Title: fam114a1, Fam114a1 protein in Danio rerio

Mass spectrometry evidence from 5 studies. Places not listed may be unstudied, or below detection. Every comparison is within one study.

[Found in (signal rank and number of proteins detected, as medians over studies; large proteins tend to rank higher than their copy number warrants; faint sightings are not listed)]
embryo [no. 2800 of 7700 (1 study)]
atrium [no. 2600 of 5300 (1 study)]
liver [no. 2600 of 5200 (1 study)]
ventricle [no. 2800 of 5000 (1 study)]
larval trunk [no. 3400 of 5700 (1 study)]
PAC2 cells [no. 4200 of 6400 (1 study)]

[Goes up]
day 14 (stationary phase) vs day 8 (exponential phase) — zebrafish PAC2 embryonic cell line cultured cells — 1.7× (n=4)
day 28 (late stationary phase) vs day 4 (early exponential phase) — zebrafish PAC2 embryonic cell line cultured cells — 2× (n=3)
day 18 (early stationary phase) vs day 7 (mid-exponential phase) — zebrafish PAC2 embryonic cell line cultured cells — 1.7× (n=3)